Glycine max Sulfurtransferase (LOC100798053)

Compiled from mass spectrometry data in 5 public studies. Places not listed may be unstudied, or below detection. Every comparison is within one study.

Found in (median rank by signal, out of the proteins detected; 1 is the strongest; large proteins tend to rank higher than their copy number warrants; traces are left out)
leaf [#1000 of 7200 (1 study)]
root [#1000 of 5500 (1 study)]
seed [#1500 of 3500 (1 study)]
radicle [#2100 of 3100 (1 study)]
alternative protein food [#2800 of 4300 (1 study)]